# Ift74, Intraflagellar transport protein 74 homolog, Mus musculus [Q8BKE9]

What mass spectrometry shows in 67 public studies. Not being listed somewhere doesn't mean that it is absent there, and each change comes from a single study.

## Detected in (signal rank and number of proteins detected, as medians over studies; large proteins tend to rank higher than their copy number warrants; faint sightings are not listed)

* alveolar type 2 cells — rank 810 of 3700 (1 study)
* testis — rank 1700 of 5500 (8 studies, middle half 1300 to 2000)
* forebrain — rank 2100 of 7600 (1 study)
* MIN6 cells — rank 2600 of 8300 (1 study)
* spermatogonia — rank 1900 of 4600 (1 study)
* round spermatids — rank 2200 of 5200 (1 study)
* NIH-3T3 cells — rank 2700 of 5700 (1 study)
* Hepa 1-6 cells — rank 3200 of 7800 (1 study)
* cortical neurons — rank 3600 of 8600 (1 study)
* podocytes — rank 3400 of 7400 (1 study)
* cortical GFP-negative cells — rank 2700 of 4700 (1 study)
* retina — rank 3700 of 7300 (3 studies, 2400 to 4600)
* striatum — rank 3800 of 7700 (2 studies, 3800 to 3900)
* brain — rank 3800 of 7600 (5 studies, 3600 to 4200)
* embryo head — rank 3800 of 7400 (1 study)
* pancreatic islets — rank 4100 of 8500 (2 studies, 3800 to 4500)
* kidney — rank 3800 of 6800 (3 studies, 3400 to 4500)
* astrocytes — rank 3800 of 6200 (1 study)
* embryonic fibroblasts — rank 4000 of 6900 (5 studies, 2900 to 5600)
* head — rank 3700 of 5800 (1 study)
* brain endothelial cells — rank 4100 of 7200 (1 study)
* B16-F10 cells — rank 4300 of 7400 (1 study)
* fibroblasts — rank 4500 of 7900 (1 study)
* posterior presomitic mesoderm — rank 4400 of 7400 (1 study)
* liver — rank 5300 of 11000 (1 study)
* hippocampus — rank 4500 of 7500 (4 studies, 2500 to 5300)
* somites — rank 4500 of 7500 (1 study)
* ovary — rank 4000 of 5900 (1 study)
* lung — rank 4800 of 8500 (4 studies, 3700 to 6000)
* anterior presomitic mesoderm — rank 4600 of 7500 (1 study)
* spinal cord — rank 4500 of 6900 (1 study)
* C2C12 cells — rank 4600 of 7200 (1 study)
* embryonic stem cells — rank 4600 of 7200 (3 studies, 2000 to 5600)
* cerebral cortex — rank 4900 of 7900 (2 studies, 3900 to 6000)
* thalamus — rank 5400 of 8800 (1 study)
* colon — rank 5400 of 8800 (1 study)
* primary neurons — rank 6000 of 9200 (1 study)

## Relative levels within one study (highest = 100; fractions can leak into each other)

* septum 100, olfactory bulb 72, frontal cortex 67, striatum 66, down to cerebellum 36

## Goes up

* TLR9 ligand added vs none, in wild-type B cells stimulated with anti-IgM and anti-CD40, in splenic CD23+ B cells from mice, purified and stimulated in vitro: 1.5-fold (n=4)
* 96 h vs 0 h, in mouse embryonic stem cell-derived gastruloids: 1.7-fold (n=3)
* 120 h vs 0 h, in mouse embryonic stem cell-derived gastruloids: 2.1-fold (n=3)
* 72 h vs 0 h, in mouse embryonic stem cell-derived gastruloids: 1.7-fold (n=3)
* ethanol vs untreated, in Bbs4 knockout cells, in mouse kidney medullary (KM) cells: quantified only in Bbs4 KO EtOH (n=3)
* proximal tubule megalin deletion vs Cre-negative control, before cardiac arrest and CPR, in 24 h urine collections from adult LRP2(fl/fl);apoE-Cre mice: 6.9-fold (n=2)

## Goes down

* Elp3 knockout vs control, both with 50 nM rapamycin, in mouse EPP2 pancreatic cancer cells with doxycycline-induced Cas9: 1.6-fold (n=5)
* postnatal day 15 vs day 10, in oocytes isolated from mouse ovaries: 3-fold (n=6)
* Mov10l1 conditional knockout vs littermate control, in testes of adult mice: 1.6-fold (n=5)
* NHWD870 (4 mg/kg, 3 weeks) vs untreated, in testis of six-week-old male C57 mice: 1.3-fold (n=3)

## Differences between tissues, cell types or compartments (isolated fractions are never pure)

* GFP-positive interneurons vs GFP-negative cells, both sham, in Mus musculus: 5.4-fold higher (n=6)
* liver vs brain, in Mus musculus: 1.5-fold lower (n=2)